## Bleomycin-induced changes in the lung proteome of versican-heterozygous mice (1 to 354 of 709)

Mice carrying one disrupted copy of the versican gene (Vcan+/-) received either bleomycin or saline into the lungs, and whole lung tissue was analysed by label-free proteomics. Bleomycin causes DNA damage and lung injury followed by fibrosis, a standard model of idiopathic pulmonary fibrosis. Versican is an extracellular matrix proteoglycan that the study proposes acts as a brake on fibrosis.

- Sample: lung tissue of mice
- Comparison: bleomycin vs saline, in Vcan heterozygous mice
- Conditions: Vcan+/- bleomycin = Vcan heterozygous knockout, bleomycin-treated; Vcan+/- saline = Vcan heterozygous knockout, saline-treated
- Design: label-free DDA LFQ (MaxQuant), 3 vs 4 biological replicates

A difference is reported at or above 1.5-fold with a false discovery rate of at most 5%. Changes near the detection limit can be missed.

Of 3028 proteins tested, 372 were higher and 337 lower in “Vcan+/- bleomycin” than in “Vcan+/- saline”.

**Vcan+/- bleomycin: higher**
Tnc [Q80YX1]: 380×, 3/3 agree; Ctss [O70370]: 30×, 3/3 agree; Ltbp2 [O08999]: 27×, 3/3 agree; F13a1 [Q8BH61]: 24×, 3/3 agree; Fbln2 [P37889]: 20×, 3/3 agree; Fgb [Q8K0E8]: 16×, 3/3 agree; Mug1 [P28665]: 16×, 3/3 agree; Fgg [Q8VCM7]: 16×, 3/3 agree; Serpine2 [Q07235]: 15×, 3/3 agree; Serpinf2 [Q61247]: 15×, 3/3 agree; Itgam [P05555]: 15×, 3/3 agree; Fga [E9PV24]: 14×, 3/3 agree; Sting1 [Q3TBT3]: 14×, 3/3 agree; Rcn3 [Q8BH97]: 13×, 3/3 agree; Hrg [Q9ESB3]: 11×, 3/3 agree; Igha [A0A0A6YXW6]: 10×, 3/3 agree; Ugt1a7 [Q6ZQM8]: 10×, 3/3 agree; Dock2 [Q8C3J5]: 10×, 3/3 agree; Itgax [Q9QXH4]: 10×, 3/3 agree; Crtap [Q9CYD3]: 9.8×, 3/3 agree; Mpeg1 [A1L314]: 9.3×, 3/3 agree; C1qb [P14106]: 9.2×, 3/3 agree; Mrc1 [Q61830]: 8.6×, 3/3 agree; Aebp1 [Q640N1]: 8×, 3/3 agree.
Fn1 [A0A087WR50]: 7.7×, 3/3 agree; Col15a1 [O35206]: 7.7×, 3/3 agree; Tgfbi [P82198]: 7.3×, 3/3 agree; Fv4 [P10404]: 7.2×, 3/3 agree; Gda [Q9R111]: 7.2×, 3/3 agree; Tcirg1 [Q9JHF5]: 6.9×, 3/3 agree; Hexb [P20060]: 6.9×, 3/3 agree; Kng1 [O08677]: 6.5×, 3/3 agree; Colgalt1 [Q8K297]: 6.5×, 3/3 agree; Cotl1 [Q9CQI6]: 6.5×, 3/3 agree; Ighm [P01872]: 6.5×, 3/3 agree; Ighg2c [P01864]: 6.3×, 3/3 agree; Serpina3m [Q03734]: 6.1×, 3/3 agree; Hpx [Q91X72]: 6.1×, 3/3 agree; Col14a1 [Q80X19]: 6×, 3/3 agree; Ctsa [P16675]: 5.8×, 3/3 agree; Ptpn6 [P29351]: 5.8×, 3/3 agree; Cd14 [P10810]: 5.7×, 3/3 agree; Ikbip [Q9DBZ1]: 5.5×, 3/3 agree; Efemp2 [Q9WVJ9]: 5.5×, 3/3 agree; Fkbp3 [Q62446]: 5.4×, 3/3 agree; Gc [P21614]: 5.4×, 3/3 agree; Myo1g [Q5SUA5]: 5.4×, 3/3 agree; C4b [P01029]: 5.3×, 3/3 agree.
Ighg2b [P01867]: 5.2×, 3/3 agree; Atp6v1c1 [Q9Z1G3]: 5.1×, 3/3 agree; Cfb [P04186]: 5.1×, 3/3 agree; Fkbp10 [Q61576]: 5×, 3/3 agree; Pzp [Q61838]: 4.9×, 3/3 agree; Oas1a [P11928]: 4.9×, 3/3 agree; Serpina3n [G3X8T9]: 4.8×, 3/3 agree; Gusb [P12265]: 4.7×, 3/3 agree; Ighg1 [P01868]: 4.7×, 3/3 agree; Ces1c [P23953]: 4.6×, 3/3 agree; Scarb1 [Q61009]: 4.6×, 3/3 agree; C1qc [Q02105]: 4.5×, 3/3 agree; Plg [P20918]: 4.5×, 3/3 agree; Siglec1 [Q62230]: 4.4×, 3/3 agree; Lgals3bp [Q07797]: 4.3×, 3/3 agree; Man2b1 [O09159]: 4.3×, 3/3 agree; Cd180 [Q62192]: 4.3×, 3/3 agree; Aldh18a1 [Q9Z110]: 4.3×, 3/3 agree; Clec7a [Q6QLQ4]: 4.2×, 3/3 agree; Mgl2 [Q8JZN1]: 4.2×, 3/3 agree; Hmgcl [P38060]: 4.1×, 3/3 agree; Fam3c [Q91VU0]: 4.1×, 3/3 agree; Lgals1 [P16045]: 4×, 3/3 agree; Mrc2 [Q64449]: 3.9×, 3/3 agree.
Lap3 [Q9CPY7]: 3.9×, 3/3 agree; Cyba [Q61462]: 3.9×, 3/3 agree; Serpinf1 [P97298]: 3.9×, 3/3 agree; Igkc [P01837]: 3.9×, 3/3 agree; Ppic [P30412]: 3.8×, 3/3 agree; Shmt2 [Q9CZN7]: 3.8×, 3/3 agree; Cfh [P06909]: 3.8×, 3/3 agree; Col12a1 [Q60847]: 3.6×, 3/3 agree; Heatr5a [Q5PRF0]: 3.6×, 3/3 agree; Pld4 [Q8BG07]: 3.6×, 3/3 agree; Ctsd [P18242]: 3.5×, 3/3 agree; Cyp51a1 [Q8K0C4]: 3.5×, 3/3 agree; Hvcn1 [Q3U2S8]: 3.5×, 3/3 agree; Galnt2 [Q6PB93]: 3.5×, 3/3 agree; Dclk1 [Q9JLM8]: 3.4×, 3/3 agree; Plod3 [Q9R0E1]: 3.4×, 3/3 agree; Ecm1 [Q61508]: 3.4×, 3/3 agree; Myl12a [Q6ZWQ9]: 3.4×, 3/3 agree; Tubb6 [Q922F4]: 3.3×, 3/3 agree; Lrpprc [Q6PB66]: 3.3×, 3/3 agree; Syk [P48025]: 3.3×, 3/3 agree; Plod1 [Q9R0E2]: 3.3×, 3/3 agree; Apoa1 [Q00623]: 3.3×, 3/3 agree; Fmnl1 [Q9JL26]: 3.3×, 3/3 agree.
Oxct1 [Q9D0K2]: 3.3×, 3/3 agree; Ctsh [P49935]: 3.2×, 3/3 agree; Igf2r [Q07113]: 3.2×, 3/3 agree; Ptgr3 [Q8BGC4]: 3.2×, 3/3 agree; Thbs1 [P35441]: 3.2×, 3/3 agree; H2-Eb1 [P04231]: 3.1×, 3/3 agree; Sirpa [P97797]: 3.1×, 3/3 agree; Naaa [Q9D7V9]: 3.1×, 3/3 agree; Glb1 [P23780]: 3.1×, 3/3 agree; Hexa [P29416]: 3.1×, 3/3 agree; Bak1 [O08734]: 3×, 3/3 agree; Fetub [Q9QXC1]: 3×, 3/3 agree; Ctsb [P10605]: 3×, 3/3 agree; Sdf2l1 [Q9ESP1]: 2.9×, 3/3 agree; Ctsz [Q9WUU7]: 2.9×, 3/3 agree; Dab2 [P98078]: 2.9×, 3/3 agree; Pck2 [Q8BH04]: 2.9×, 3/3 agree; Daglb [Q91WC9]: 2.9×, 3/3 agree; Vtn [P29788]: 2.9×, 3/3 agree; Gvin1 [Q80SU7]: 2.9×, 3/3 agree; P2rx4 [Q9JJX6]: 2.9×, 3/3 agree; Alox5ap [P30355]: 2.9×, 3/3 agree; Cybb [Q61093]: 2.8×, 3/3 agree; Dcakd [Q8BHC4]: 2.8×, 3/3 agree.
Itgb5 [O70309]: 2.8×, 3/3 agree; Matn4 [O89029]: 2.8×, 3/3 agree; Serpina1b [P22599]: 2.8×, 3/3 agree; Snx9 [Q91VH2]: 2.8×, 3/3 agree; Golt1b [Q9CR60]: 2.8×, 3/3 agree; Prg2 [Q61878]: 2.8×, 3/3 agree; Aars1 [Q8BGQ7]: 2.8×, 3/3 agree; Sgpl1 [Q8R0X7]: 2.7×, 3/3 agree; Cd48 [P18181]: 2.7×, 3/3 agree; Itga5 [P11688]: 2.7×, 3/3 agree; Atox1 [O08997]: 2.7×, 3/3 agree; Cyrib [Q921M7]: 2.7×, 3/3 agree; Basp1 [Q91XV3]: 2.7×, 3/3 agree; Sdcbp [O08992]: 2.6×, 3/3 agree; Apoa4 [P06728]: 2.6×, 3/3 agree; Pycard [Q9EPB4]: 2.6×, 3/3 agree; Itgb2 [P11835]: 2.6×, 3/3 agree; Hprt1 [P00493]: 2.6×, 3/3 agree; Tmem214 [Q8BM55]: 2.6×, 3/3 agree; Golgb1 [E9QAH1]: 2.6×, 3/3 agree; Naga [Q9QWR8]: 2.6×, 3/3 agree; Bmper [Q8CJ69]: 2.6×, 3/3 agree; Tmed3 [Q78IS1]: 2.6×, 3/3 agree; Tpt1 [P63028]: 2.6×, 3/3 agree.
Bzw1 [Q9CQC6]: 2.6×, 3/3 agree; Twf2 [Q9Z0P5]: 2.6×, 3/3 agree; Sub1 [P11031]: 2.5×, 3/3 agree; Acp2 [P24638]: 2.5×, 3/3 agree; Col5a1 [O88207]: 2.5×, 3/3 agree; Capg [P24452]: 2.5×, 3/3 agree; Apoe [P08226]: 2.5×, 3/3 agree; Abracl [Q4KML4]: 2.5×, 3/3 agree; Serping1 [P97290]: 2.5×, 3/3 agree; Surf4 [Q64310]: 2.5×, 3/3 agree; Pdgfrb [P05622]: 2.5×, 3/3 agree; Mcfd2 [Q8K5B2]: 2.5×, 3/3 agree; Lipa [Q9Z0M5]: 2.5×, 3/3 agree; Rps21 [Q9CQR2]: 2.5×, 3/3 agree; Hmgb2 [P30681]: 2.5×, 3/3 agree; Npc2 [Q9Z0J0]: 2.4×, 3/3 agree; Man2a1 [P27046]: 2.4×, 3/3 agree; Coro1a [O89053]: 2.4×, 3/3 agree; Acox3 [Q9EPL9]: 2.4×, 3/3 agree; Tmem176a [Q9DCS1]: 2.4×, 3/3 agree.

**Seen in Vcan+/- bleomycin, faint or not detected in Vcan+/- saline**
Fmod [P50608]: 3/3 replicates; Ighg3 [P03987]: 3/3 replicates; Msr1 [P30204]: 3/3 replicates; Itih2 [Q61703]: 3/3 replicates; Gpnmb [Q99P91]: 3/3 replicates; Parp3 [Q3ULW8]: 3/3 replicates; Cd163 [Q2VLH6]: 3/3 replicates; Itih1 [Q61702]: 3/3 replicates; Ighv14-4 [A0A075B5S3]: 3/3 replicates; Ighv7-3 [P01786]: 3/3 replicates; Ig kappa chain V-III region 50S10.1 (P03977): 3/3 replicates; Clec6a [Q9JKF4]: 3/3 replicates; Ifi211/Ifi205a [P0DOV1]: 3/3 replicates; Cryzl2 [Q3UNZ8]: 3/3 replicates.
Lpcat2 [Q8BYI6]: 3/3 replicates; H2-DMa [P28078]: 3/3 replicates; Orm1/Orm2 [Q60590]: 3/3 replicates; U2surp [Q6NV83]: 3/3 replicates; Mmp2 [P33434]: 3/3 replicates; Top2a [Q01320]: 3/3 replicates; Fcgr1 [P26151]: 3/3 replicates; Unc45a [Q99KD5]: 3/3 replicates; Nup58 [Q8R332]: 3/3 replicates; Ap1g2 [O88512]: 3/3 replicates; Jchain [P01592]: 3/3 replicates; Vrk2 [Q8BN21]: 3/3 replicates; Serpina6 [Q06770]: 3/3 replicates.

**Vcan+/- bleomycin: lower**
Scgb1a1 [Q06318]: 19×, 3/3 agree; Hpgd [Q8VCC1]: 8.8×, 3/3 agree; Gng2 [P63213]: 8.1×, 3/3 agree; Epb41l4b [Q9JMC8]: 6.6×, 3/3 agree; Sftpa1 [P35242]: 6.2×, 3/3 agree; Dsp [E9Q557]: 6.1×, 3/3 agree; Dynll2 [Q9D0M5]: 6×, 3/3 agree; H3c2 [P84228]: 5×, 3/3 agree; Pals1 [Q9JLB2]: 5×, 3/3 agree; Synm [Q70IV5]: 4.6×, 3/3 agree; Tekt4 [Q149S1]: 4.6×, 2/2 agree; Tns2 [Q8CGB6]: 4.4×, 3/3 agree; Sntb1 [Q99L88]: 4.4×, 3/3 agree; Rpl35 [Q6ZWV7]: 4.3×, 3/3 agree; Tppp3 [Q9CRB6]: 3.9×, 3/3 agree; Tns1 [E9Q0S6]: 3.9×, 3/3 agree; Arid1a [A2BH40]: 3.9×, 3/3 agree; Carmil1 [Q6EDY6]: 3.8×, 3/3 agree; Lyz1 [P17897]: 3.6×, 3/3 agree; Coa3 [Q9D2R6]: 3.6×, 3/3 agree; Anxa9 [Q9JHQ0]: 3.6×, 3/3 agree.
Prx [O55103]: 3.6×, 3/3 agree; Clec14a [Q8VCP9]: 3.5×, 3/3 agree; Inmt [P40936]: 3.4×, 3/3 agree; Ocln [Q61146]: 3.4×, 3/3 agree; Jup [Q02257]: 3.4×, 3/3 agree; Fmo3 [P97501]: 3.4×, 3/3 agree; Mal2 [Q8BI08]: 3.4×, 3/3 agree; Cbr2 [P08074]: 3.3×, 3/3 agree; Gsta3 [P30115]: 3.2×, 3/3 agree; Cyp4b1 [Q64462]: 3.2×, 3/3 agree; Patj [Q63ZW7]: 3.2×, 3/3 agree; Gng12 [Q9DAS9]: 3.1×, 3/3 agree; Misp3 [A0A087WQ89]: 3.1×, 3/3 agree; Magi3 [Q9EQJ9]: 3.1×, 3/3 agree; Ehd4 [Q9EQP2]: 3.1×, 3/3 agree; Xpnpep2 [B1AVD1]: 3.1×, 3/3 agree; Sorbs3 [Q9R1Z8]: 3×, 3/3 agree; Slc16a11 [Q5NC32]: 3×, 2/2 agree; Banf1 [O54962]: 3×, 3/3 agree; Rtkn2 [Q14B46]: 3×, 3/3 agree; Efnb1 [P52795]: 3×, 3/3 agree.
Ca4 [Q64444]: 2.9×, 3/3 agree; Aqp1 [Q02013]: 2.9×, 3/3 agree; Scel [Q9EQG3]: 2.9×, 3/3 agree; Pign [Q9R1S3]: 2.9×, 3/3 agree; Prkcz [Q02956]: 2.8×, 3/3 agree; Hmga1 [P17095]: 2.8×, 3/3 agree; Akap5 [D3YVF0]: 2.8×, 3/3 agree; Gnao1 [P18872]: 2.8×, 3/3 agree; Akap12 [Q9WTQ5]: 2.8×, 3/3 agree; Ager [Q62151]: 2.8×, 3/3 agree; Cyp2b10 [P12791]: 2.8×, 3/3 agree; Por [P37040]: 2.8×, 3/3 agree; Tmt1a [Q8C6B0]: 2.8×, 3/3 agree; Mtatp8 [P03930]: 2.7×, 3/3 agree; Sptbn2 [Q68FG2]: 2.7×, 3/3 agree; Mme [Q61391]: 2.7×, 3/3 agree; Reep6 [Q9JM62]: 2.7×, 3/3 agree; Ddah1 [Q9CWS0]: 2.7×, 3/3 agree; Ahcyl2 [Q68FL4]: 2.7×, 3/3 agree; Thbd [P15306]: 2.7×, 3/3 agree; Spata18 [Q0P557]: 2.7×, 3/3 agree.
Pon1 [P52430]: 2.7×, 3/3 agree; Erh [P84089]: 2.7×, 3/3 agree; H1-4 [P43274]: 2.7×, 3/3 agree; Mapt [P10637]: 2.6×, 3/3 agree; Epb41l3 [Q9WV92]: 2.6×, 3/3 agree; Ehd1 [Q9WVK4]: 2.6×, 3/3 agree; Rmdn2 [Q8BSE0]: 2.6×, 3/3 agree; Nek1 [P51954]: 2.5×, 2/2 agree; Ahnak [E9Q616]: 2.5×, 3/3 agree; Fmo2 [Q8K2I3]: 2.5×, 3/3 agree; H1-0 [P10922]: 2.5×, 3/3 agree; Tmod1 [P49813]: 2.5×, 3/3 agree; Dpp4 [P28843]: 2.5×, 3/3 agree; Numb [Q9QZS3]: 2.5×, 3/3 agree; Tjp2 [Q9Z0U1]: 2.5×, 3/3 agree; Kank3 [Q9Z1P7]: 2.5×, 3/3 agree; H1-3 [P43277]: 2.4×, 3/3 agree; Cavin2 [Q63918]: 2.4×, 3/3 agree; Cavin1 [O54724]: 2.4×, 3/3 agree; S100a10 [P08207]: 2.4×, 3/3 agree; Prkar2a [P12367]: 2.4×, 3/3 agree.
Maob [Q8BW75]: 2.4×, 3/3 agree; Rps28 [P62858]: 2.4×, 3/3 agree; Aox3 [G3X982]: 2.4×, 3/3 agree; H2ac12/Hist1h2an/H2ac4/… [Q8CGP6]: 2.4×, 3/3 agree; Ehd2 [Q8BH64]: 2.4×, 3/3 agree; Plvap [Q91VC4]: 2.4×, 3/3 agree; Limch1 [Q3UH68]: 2.4×, 3/3 agree; Nit2 [Q9JHW2]: 2.4×, 3/3 agree; Calcrl [Q9R1W5]: 2.4×, 3/3 agree; Eps8l2 [Q99K30]: 2.4×, 3/3 agree; Gstm1 [P10649]: 2.4×, 3/3 agree; Pakap [O54931]: 2.4×, 3/3 agree; Lrrc57 [Q9D1G5]: 2.3×, 3/3 agree; Cox5a [P12787]: 2.3×, 3/3 agree; H2bu2/H2bc26/H2bc21 [Q9D2U9]: 2.3×, 3/3 agree; Ociad2 [Q9D8W7]: 2.3×, 3/3 agree; Myzap [Q3UIJ9]: 2.3×, 3/3 agree; Stx11 [Q9D3G5]: 2.3×, 3/3 agree; Tspo [P50637]: 2.3×, 3/3 agree; Abi3bp [A0A338P6W9]: 2.3×, 3/3 agree; Cdc42ep1 [Q91W92]: 2.3×, 3/3 agree.
Cdh13 [Q9WTR5]: 2.3×, 3/3 agree; Cyp2f2 [P33267]: 2.3×, 3/3 agree; Dpep1 [P31428]: 2.3×, 3/3 agree; Hspb1 [P14602]: 2.3×, 3/3 agree; Gtf2i [Q9ESZ8]: 2.3×, 3/3 agree; Sorbs1 [Q62417]: 2.3×, 3/3 agree; Pard6b [Q9JK83]: 2.3×, 3/3 agree; Tmcc2 [Q80W04]: 2.3×, 3/3 agree; Ptk2 [P34152]: 2.2×, 3/3 agree; Gstt3 [Q99L20]: 2.2×, 3/3 agree; Ceacam1 [P31809]: 2.2×, 3/3 agree; Hnrnph3 [D3YWT1]: 2.2×, 3/3 agree; Fmo1 [P50285]: 2.2×, 3/3 agree; Rab12 [P35283]: 2.2×, 3/3 agree; Atp5mk [Q78IK2]: 2.2×, 3/3 agree; H2ac20/Hist2h2aa1 [Q64523]: 2.2×, 3/3 agree; Alcam [Q61490]: 2.2×, 3/3 agree; Cenpv [Q9CXS4]: 2.2×, 3/3 agree; Cgnl1 [Q6AW69]: 2.1×, 3/3 agree; Sarg [Q8BI29]: 2.1×, 3/3 agree; Tjp1 [B9EHJ3]: 2.1×, 3/3 agree.
Znf22 [Q9ERU3]: 2.1×, 3/3 agree; Mecp2 [Q9Z2D6]: 2.1×, 3/3 agree; Prdx6 [O08709]: 2.1×, 3/3 agree; Itga8 [A2ARA8]: 2.1×, 3/3 agree; Nebl [Q9DC07]: 2.1×, 3/3 agree; Kif27 [Q7M6Z4]: 2.1×, 3/3 agree; Slc6a2 [O55192]: 2.1×, 3/3 agree; Ccdc90b [Q8C3X2]: 2.1×, 3/3 agree; Nherf2 [Q9JHL1]: 2.1×, 3/3 agree; Ctnna2 [Q61301]: 2.1×, 3/3 agree; Crocc2 [F6XLV1]: 2.1×, 3/3 agree; Lin7c [O88952]: 2.1×, 3/3 agree; Ramp2 [Q9WUP0]: 2.1×, 3/3 agree; Acsl1 [P41216]: 2.1×, 3/3 agree; Cat [P24270]: 2.1×, 3/3 agree; Atp2a3 [Q64518]: 2.1×, 3/3 agree; Mgst1 [Q91VS7]: 2.1×, 3/3 agree; Trip10 [Q8CJ53]: 2×, 3/3 agree; Rdh10 [Q8VCH7]: 2×, 3/3 agree; Cyp2d22 [Q9JKY7]: 2×, 3/3 agree; Ppm1f [Q8CGA0]: 2×, 3/3 agree.
Slc6a14 [Q9JMA9]: 2×, 3/3 agree; Rbbp9 [O88851]: 2×, 3/3 agree; Rala [P63321]: 2×, 3/3 agree; Tmem201 [A2A8U2]: 2×, 3/3 agree; Crip2 [Q9DCT8]: 2×, 3/3 agree; Znf207 [Q9JMD0]: 2×, 3/3 agree; Ece1 [Q4PZA2]: 2×, 3/3 agree; Myh14 [Q6URW6]: 2×, 3/3 agree; Esam [Q925F2]: 2×, 3/3 agree; Adgrf5 [G5E8Q8]: 2×, 3/3 agree; Ablim3 [Q69ZX8]: 2×, 3/3 agree; Pltp [P55065]: 2×, 3/3 agree; Gprc5a [Q8BHL4]: 2×, 3/3 agree; Kras/Hras [P32883]: 2×, 3/3 agree; Cgn [P59242]: 2×, 3/3 agree; Aldh1a1 [P24549]: 2×, 3/3 agree.

Among the proteins that rise are matrix and fibrosis-associated components (tenascin-C, fibronectin, fibulin-2, Ltbp2, Tgfbi, collagen XV, Aebp1) and markers of macrophages and other myeloid cells (Itgam, Itgax, Mrc1, Cd163, Msr1, Gpnmb, cathepsin S), consistent with matrix deposition and inflammatory infiltration. Fibrinogen chains and other plasma proteins also rise, probably through vascular leakage into the injured lung. The club-cell protein uteroglobin and surfactant protein A fall, in line with loss of normal airway and alveolar epithelium.